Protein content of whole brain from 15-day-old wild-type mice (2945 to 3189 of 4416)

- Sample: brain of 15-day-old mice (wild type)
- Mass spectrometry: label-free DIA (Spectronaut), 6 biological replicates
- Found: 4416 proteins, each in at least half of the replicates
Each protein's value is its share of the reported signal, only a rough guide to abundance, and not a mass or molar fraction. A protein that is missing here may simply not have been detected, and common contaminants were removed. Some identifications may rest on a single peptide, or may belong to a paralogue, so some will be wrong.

- Fnta – Protein farnesyltransferase/geranylgeranyltransferase type-1 subunit alpha: 11 ppm
- Gcc2 – GRIP and coiled-coil domain-containing protein 2: 11 ppm
- Paox – Peroxisomal N(1)-acetyl-spermine/spermidine oxidase: 11 ppm
- Adss1 – Adenylosuccinate synthetase isozyme 1: 11 ppm
- Chmp1b2 – Charged multivesicular body protein 1B2: 11 ppm
- Fn3k – Fructosamine-3-kinase: 11 ppm
- Srgap1 – SLIT-ROBO Rho GTPase-activating protein 1: 11 ppm
- Golga3 – Golgin subfamily A member 3: 11 ppm
- Commd8 – COMM domain-containing protein 8: 11 ppm
- Itpk1 – Inositol-tetrakisphosphate 1-kinase: 11 ppm
- Vcam1 – Vascular cell adhesion protein 1: 11 ppm
- Grik3 – Glutamate receptor ionotropic, kainate 3: 11 ppm
- Ppp1r13b – Apoptosis-stimulating of p53 protein 1: 11 ppm
- Tdrkh – Tudor and KH domain-containing protein: 11 ppm
- Arpc1b – Actin-related protein 2/3 complex subunit 1B: 11 ppm
- Atp6ap2 – Renin receptor: 11 ppm
- Edf1 – Endothelial differentiation-related factor 1: 11 ppm
- Mycbp – c-Myc-binding protein: 11 ppm
- Evi5 – Ecotropic viral integration site 5 protein: 11 ppm
- Fam241b – Protein FAM241B: 11 ppm
- Gigyf2 – GRB10-interacting GYF protein 2: 11 ppm
- Sphk2 – Sphingosine kinase 2: 11 ppm
- Bsdc1 – BSD domain-containing protein 1: 11 ppm
- Zfyve1 – Zinc finger FYVE domain-containing protein 1: 11 ppm
- Pcyt1a – Choline-phosphate cytidylyltransferase A: 11 ppm
- Slc27a1 – Long-chain fatty acid transport protein 1: 11 ppm
- Lsm14a – Protein LSM14 homolog A: 11 ppm
- Hmgb2 – High mobility group protein B2: 11 ppm
- Snap23 – Synaptosomal-associated protein 23: 11 ppm
- Eci2 – Enoyl-CoA delta isomerase 2: 11 ppm
- Osbpl10 – Oxysterol-binding protein-related protein 10: 10 ppm
- Elavl3 – ELAV-like protein 3: 10 ppm
- Nectin3 – Nectin-3: 10 ppm
- Poldip3 – Polymerase delta-interacting protein 3: 10 ppm
- Gas7 – Growth arrest-specific protein 7: 10 ppm
- Pithd1 – PITH domain-containing protein 1: 10 ppm
- Q9CYI0 – Protein Njmu-R1: 10 ppm
- Glb1 – Beta-galactosidase: 10 ppm
- Sae1 – SUMO-activating enzyme subunit 1: 10 ppm
- Anks1b – Ankyrin repeat and sterile alpha motif domain-containing protein 1B: 10 ppm
- Ttc5 – Tetratricopeptide repeat protein 5: 10 ppm
- Ube2a – Ubiquitin-conjugating enzyme E2 A: 10 ppm
- Ssbp1 – Single-stranded DNA-binding protein, mitochondrial: 10 ppm
- Bpnt2 – Golgi-resident adenosine 3',5'-bisphosphate 3'-phosphatase: 10 ppm
- Prpf40a – Pre-mRNA-processing factor 40 homolog A: 10 ppm
- Pak5 – Serine/threonine-protein kinase PAK 5: 10 ppm
- Cstf3 – Cleavage stimulation factor subunit 3: 10 ppm
- Kcnd2 – A-type voltage-gated potassium channel KCND2: 10 ppm
- Tp53bp1 – TP53-binding protein 1: 10 ppm
- Ubxn6 – UBX domain-containing protein 6: 10 ppm
- Chp1 – Calcineurin B homologous protein 1: 10 ppm
- Cfap418 – Cilia- and flagella-associated protein 418: 10 ppm
- Stk25 – Serine/threonine-protein kinase 25: 10 ppm
- Rab33a – Ras-related protein Rab-33A: 10 ppm
- Polr2b – DNA-directed RNA polymerase II subunit RPB2: 10 ppm
- Cit – Citron Rho-interacting kinase: 10 ppm
- Hbs1l – HBS1-like protein: 10 ppm
- Fmnl1 – Formin-like protein 1: 10 ppm
- Adam22 – Disintegrin and metalloproteinase domain-containing protein 22: 10 ppm
- Rasgrp1 – RAS guanyl-releasing protein 1: 10 ppm
- Ogt – UDP-N-acetylglucosamine--peptide N-acetylglucosaminyltransferase 110 kDa subunit: 10 ppm
- Ppp1r1b – Protein phosphatase 1 regulatory subunit 1B: 10 ppm
- Ankmy2 – Ankyrin repeat and MYND domain-containing protein 2: 10 ppm
- Lrp1b – Low-density lipoprotein receptor-related protein 1B: 10 ppm
- Luc7l – Putative RNA-binding protein Luc7-like 1: 10 ppm
- Rab11fip2 – Rab11 family-interacting protein 2: 10 ppm
- Tmx1 – Thioredoxin-related transmembrane protein 1: 10 ppm
- Fip1l1 – Pre-mRNA 3'-end-processing factor FIP1: 10 ppm
- Ptrh2 – Peptidyl-tRNA hydrolase 2, mitochondrial: 10 ppm
- Snx18 – Sorting nexin-18: 10 ppm
- Syt7 – Synaptotagmin-7: 10 ppm
- Spryd4 – SPRY domain-containing protein 4: 10 ppm
- Magi3 – Membrane-associated guanylate kinase, WW and PDZ domain-containing protein 3: 10 ppm
- Vps26c – Vacuolar protein sorting-associated protein 26C: 10 ppm
- Wdfy1 – WD repeat and FYVE domain-containing protein 1: 10 ppm, seen in 4 of 6
- Ppp1r12b – Protein phosphatase 1 regulatory subunit 12B: 9.9 ppm
- Tcerg1 – Transcription elongation regulator 1: 9.9 ppm
- Mlec – Malectin: 9.9 ppm
- Tpbg – Trophoblast glycoprotein: 9.9 ppm
- Acads – Short-chain specific acyl-CoA dehydrogenase, mitochondrial: 9.9 ppm
- Sp8 – Transcription factor Sp8: 9.9 ppm
- Rtn4rl2 – Reticulon-4 receptor-like 2: 9.8 ppm
- Als2 – Alsin: 9.8 ppm
- Chmp5 – Charged multivesicular body protein 5: 9.8 ppm
- Tmem63b – Mechanosensitive cation channel TMEM63B: 9.8 ppm
- Cttnbp2nl – CTTNBP2 N-terminal-like protein: 9.8 ppm
- Robo2 – Roundabout homolog 2: 9.8 ppm
- Sez6l2 – Seizure 6-like protein 2: 9.8 ppm
- As3mt – Arsenite methyltransferase: 9.7 ppm
- Ciao1 – Probable cytosolic iron-sulfur protein assembly protein CIAO1: 9.7 ppm
- Tmco5a – Transmembrane and coiled-coil domain-containing protein 5A: 9.7 ppm
- Gstz1 – Maleylacetoacetate isomerase: 9.7 ppm
- Tmed4 – Transmembrane emp24 domain-containing protein 4: 9.7 ppm
- Ugt8 – 2-hydroxyacylsphingosine 1-beta-galactosyltransferase: 9.6 ppm
- Uckl1 – Uridine-cytidine kinase-like 1: 9.6 ppm
- Mt-Cyb – Cytochrome b: 9.6 ppm
- Satb2 – DNA-binding protein SATB2: 9.6 ppm
- GOLGA7B – Golgin subfamily A member 7B: 9.6 ppm
- Emb – Embigin: 9.6 ppm
- Gabrg2 – Gamma-aminobutyric acid receptor subunit gamma-2: 9.6 ppm
- Fhl1 – Four and a half LIM domains protein 1: 9.6 ppm
- Palm – Paralemmin-1: 9.5 ppm
- Vps50 – Syndetin: 9.5 ppm
- Zzef1 – Zinc finger ZZ-type and EF-hand domain-containing protein 1: 9.5 ppm
- Fam162a – Protein FAM162A: 9.5 ppm
- Ddx42 – ATP-dependent RNA helicase DDX42: 9.5 ppm
- Kiaa0319l – Dyslexia-associated protein KIAA0319-like protein: 9.5 ppm
- Camkk1 – Calcium/calmodulin-dependent protein kinase kinase 1: 9.5 ppm
- Wwc1 – Protein KIBRA: 9.5 ppm
- Phospho1 – Phosphoethanolamine/phosphocholine phosphatase: 9.5 ppm
- Lrrc8a – Volume-regulated anion channel subunit LRRC8A: 9.5 ppm
- Lims1 – LIM and senescent cell antigen-like-containing domain protein 1: 9.5 ppm
- Mark4 – MAP/microtubule affinity-regulating kinase 4: 9.5 ppm
- Nherf2 – Na(+)/H(+) exchange regulatory cofactor NHE-RF2: 9.4 ppm
- Pdcl3 – Phosducin-like protein 3: 9.4 ppm
- Sncg – Gamma-synuclein: 9.4 ppm
- Rabep2 – Rab GTPase-binding effector protein 2: 9.4 ppm
- Ero1a – ERO1-like protein alpha: 9.4 ppm
- Lamp2 – Lysosome-associated membrane glycoprotein 2: 9.4 ppm
- Ralb – Ras-related protein Ral-B: 9.3 ppm
- Zbtb18 – Zinc finger and BTB domain-containing protein 18: 9.3 ppm
- Sdhc – Succinate dehydrogenase cytochrome b560 subunit, mitochondrial: 9.3 ppm
- Cdk16 – Cyclin-dependent kinase 16: 9.3 ppm
- Acy1 – Aminoacylase-1: 9.3 ppm
- Mrps9 – Small ribosomal subunit protein uS9m: 9.3 ppm
- Coq9 – Ubiquinone biosynthesis protein COQ9, mitochondrial: 9.2 ppm
- Rnf11 – RING finger protein 11: 9.2 ppm
- Ctif – CBP80/20-dependent translation initiation factor: 9.2 ppm
- Dhrs7b – Dehydrogenase/reductase SDR family member 7B: 9.2 ppm
- Fcho2 – F-BAR domain only protein 2: 9.2 ppm
- Tmx3 – Protein disulfide-isomerase TMX3: 9.2 ppm
- Fam98a – Protein FAM98A: 9.2 ppm
- Mfn1 – Mitofusin-1: 9.2 ppm
- Iba57 – Iron-sulfur cluster assembly factor IBA57, mitochondrial: 9.1 ppm
- H1-2 – Histone H1.2: 9.1 ppm
- Ccdc85c – Coiled-coil domain-containing protein 85C: 9.1 ppm
- Mcf2l – Guanine nucleotide exchange factor DBS: 9.1 ppm
- Bckdhb – 2-oxoisovalerate dehydrogenase subunit beta, mitochondrial: 9.1 ppm
- Cntn4 – Contactin-4: 9.1 ppm
- Fmn2 – Formin-2: 9.1 ppm
- Bcat2 – Branched-chain-amino-acid aminotransferase, mitochondrial: 9.1 ppm
- Trafd1 – TRAF-type zinc finger domain-containing protein 1: 9.1 ppm
- Eef1akmt1 – EEF1A lysine methyltransferase 1: 9 ppm
- Gapvd1 – GTPase-activating protein and VPS9 domain-containing protein 1: 9 ppm
- Ublcp1 – Ubiquitin-like domain-containing CTD phosphatase 1: 9 ppm
- Sdr39u1 – Epimerase family protein SDR39U1: 9 ppm
- Selenow – Selenoprotein W: 9 ppm
- Necap2 – Adaptin ear-binding coat-associated protein 2: 9 ppm
- Tgm2 – Protein-glutamine gamma-glutamyltransferase 2: 9 ppm
- Serinc1 – Serine incorporator 1: 8.9 ppm
- Gale – UDP-glucose 4-epimerase: 8.9 ppm
- Mrpl53 – Large ribosomal subunit protein mL53: 8.9 ppm
- Zc3h15 – Zinc finger CCCH domain-containing protein 15: 8.9 ppm
- Pltp – Phospholipid transfer protein: 8.9 ppm
- Clstn1 – Calsyntenin-1: 8.9 ppm
- Stau2 – Double-stranded RNA-binding protein Staufen homolog 2: 8.9 ppm
- Brox – BRO1 domain-containing protein BROX: 8.9 ppm
- Ncbp2 – Nuclear cap-binding protein subunit 2: 8.9 ppm
- Tstd3 – Thiosulfate sulfurtransferase/rhodanese-like domain-containing protein 3: 8.9 ppm
- Tnpo1 – Transportin-1: 8.9 ppm
- Mrpl41 – Large ribosomal subunit protein mL41: 8.9 ppm
- Zmat2 – Zinc finger matrin-type protein 2: 8.9 ppm
- Tlr12 – Toll-like receptor 12: 8.9 ppm
- Pcbd1 – Pterin-4-alpha-carbinolamine dehydratase: 8.8 ppm
- Dcun1d2 – DCN1-like protein 2: 8.8 ppm
- Extl2 – Exostosin-like 2: 8.8 ppm
- Srsf9 – Serine/arginine-rich splicing factor 9: 8.8 ppm
- Arf2 – ADP-ribosylation factor 2: 8.8 ppm
- Txn2 – Thioredoxin, mitochondrial: 8.7 ppm
- Lactb2 – Endoribonuclease LACTB2: 8.7 ppm
- Mcat – Malonyl-CoA-acyl carrier protein transacylase, mitochondrial: 8.7 ppm
- Adcy8 – Adenylate cyclase type 8: 8.7 ppm
- Ktn1 – Kinectin: 8.7 ppm
- Amer2 – APC membrane recruitment protein 2: 8.7 ppm
- Scamp4 – Secretory carrier-associated membrane protein 4: 8.7 ppm
- Mtrex – Exosome RNA helicase MTR4: 8.7 ppm
- Arl6 – ADP-ribosylation factor-like protein 6: 8.7 ppm
- Rps6kc1 – Ribosomal protein S6 kinase delta-1: 8.7 ppm
- Prrc2b – Protein PRRC2B: 8.7 ppm
- Larp6 – La-related protein 6: 8.6 ppm
- Atg16l1 – Autophagy-related protein 16-1: 8.6 ppm
- Ttc19 – Tetratricopeptide repeat protein 19, mitochondrial: 8.6 ppm
- Txnrd2 – Thioredoxin reductase 2, mitochondrial: 8.5 ppm
- Dnajc3 – DnaJ homolog subfamily C member 3: 8.5 ppm
- H60b/H60c – Histocompatibility antigen 60b: 8.5 ppm
- Rptor – Regulatory-associated protein of mTOR: 8.5 ppm
- Bag4 – BAG family molecular chaperone regulator 4: 8.5 ppm
- Galc – Galactocerebrosidase: 8.5 ppm, seen in 5 of 6
- Src – Proto-oncogene tyrosine-protein kinase Src: 8.5 ppm
- Cmtr1 – Cap-specific mRNA (nucleoside-2'-O-)-methyltransferase 1: 8.5 ppm
- Hexim2 – Protein HEXIM2: 8.5 ppm
- Ppm1f – Protein phosphatase 1F: 8.5 ppm
- Cnp – 2',3'-cyclic-nucleotide 3'-phosphodiesterase: 8.4 ppm
- Synrg – Synergin gamma: 8.4 ppm
- Ddx50 – ATP-dependent RNA helicase DDX50: 8.4 ppm
- Acin1 – Apoptotic chromatin condensation inducer in the nucleus: 8.4 ppm
- Hax1 – HCLS1-associated protein X-1: 8.4 ppm
- Rabgap1l – Rab GTPase-activating protein 1-like: 8.4 ppm
- Fam131b – Protein FAM131B: 8.4 ppm
- Ccdc25 – Coiled-coil domain-containing protein 25: 8.3 ppm
- Smpd1 – Sphingomyelin phosphodiesterase: 8.3 ppm
- Rprd1b – Regulation of nuclear pre-mRNA domain-containing protein 1B: 8.3 ppm
- Rdh11 – Retinol dehydrogenase 11: 8.3 ppm
- Endog – Endonuclease G, mitochondrial: 8.3 ppm
- Dab1 – Disabled homolog 1: 8.3 ppm
- Tom1l2 – TOM1-like protein 2: 8.2 ppm
- Ptgds – Prostaglandin-H2 D-isomerase: 8.2 ppm
- Srek1 – Splicing regulatory glutamine/lysine-rich protein 1: 8.2 ppm
- S100a13 – Protein S100-A13: 8.2 ppm
- Shank3 – SH3 and multiple ankyrin repeat domains protein 3: 8.2 ppm
- Ccdc93 – Coiled-coil domain-containing protein 93: 8.2 ppm
- Edc3 – Enhancer of mRNA-decapping protein 3: 8.2 ppm
- Faim – Fas apoptotic inhibitory molecule 1: 8.2 ppm
- Gatad2b – Transcriptional repressor p66-beta: 8.1 ppm
- Smarca2 – SWI/SNF-related matrix-associated actin-dependent regulator of chromatin subfamily A member 2: 8.1 ppm
- Rtn4r – Reticulon-4 receptor: 8.1 ppm
- Dennd1a – DENN domain-containing protein 1A: 8.1 ppm
- Adgrg1 – Adhesion G-protein coupled receptor G1: 8.1 ppm
- Pgam2 – Phosphoglycerate mutase 2: 8.1 ppm
- Ppp1r12a – Protein phosphatase 1 regulatory subunit 12A: 8 ppm
- Anxa11 – Annexin A11: 8 ppm
- Wasf2 – Actin-binding protein WASF2: 8 ppm
- Ubxn7 – UBX domain-containing protein 7: 8 ppm
- Mms19 – MMS19 nucleotide excision repair protein homolog: 7.9 ppm
- Ccdc92 – Coiled-coil domain-containing protein 92: 7.9 ppm
- Mpped2 – Metallophosphoesterase MPPED2: 7.9 ppm
- Csad – Cysteine sulfinic acid decarboxylase: 7.9 ppm
- Amn1 – Protein AMN1 homolog: 7.9 ppm
- Ate1 – Arginyl-tRNA--protein transferase 1: 7.9 ppm
- Faf2 – FAS-associated factor 2: 7.9 ppm
- Naxd – ATP-dependent (S)-NAD(P)H-hydrate dehydratase: 7.8 ppm
- Ugp2 – UTP--glucose-1-phosphate uridylyltransferase: 7.8 ppm
- Sv2c – Synaptic vesicle glycoprotein 2C: 7.8 ppm
- Wnk1 – Serine/threonine-protein kinase WNK1: 7.8 ppm
- Polr2h – DNA-directed RNA polymerases I, II, and III subunit RPABC3: 7.8 ppm
- Plxdc2 – Plexin domain-containing protein 2: 7.8 ppm
- Lpcat4 – Lysophospholipid acyltransferase LPCAT4: 7.8 ppm
- Nkiras2 – NF-kappa-B inhibitor-interacting Ras-like protein 2: 7.8 ppm
- Nipa1 – Magnesium transporter NIPA1: 7.7 ppm
- Slc4a4 – Electrogenic sodium bicarbonate cotransporter 1: 7.7 ppm
- Atg4b – Cysteine protease ATG4B: 7.7 ppm
- Eps8 – Epidermal growth factor receptor kinase substrate 8: 7.7 ppm
- Naca – Nascent polypeptide-associated complex subunit alpha, muscle-specific form: 7.7 ppm
- Mcee – Methylmalonyl-CoA epimerase, mitochondrial: 7.7 ppm
- Fkbp8 – Peptidyl-prolyl cis-trans isomerase FKBP8: 7.7 ppm